## At5g52420 – transmembrane protein in Arabidopsis thaliana

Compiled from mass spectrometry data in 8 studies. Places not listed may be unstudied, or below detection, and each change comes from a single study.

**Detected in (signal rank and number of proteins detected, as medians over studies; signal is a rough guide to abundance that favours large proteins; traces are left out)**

dry seed [no. 620 of 2800 (1 study)]
seed [no. 500 of 1000 (1 study)]
root [no. 2000 of 7800 (2 studies, 1000 to 2900)]
whole plant [no. 4500 of 7300 (2 studies, 2700 to 6300)]

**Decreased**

pNHP1 line vs wild type, in leaves of 28-day-old Arabidopsis thaliana plants: 1.5x (n=3)
pNHP2 line vs wild type, in leaves of 28-day-old Arabidopsis thaliana plants: 2x (n=3)
carbon starvation vs control with carbon, in Arabidopsis thaliana Col-0 plants: 2.5x (n=4)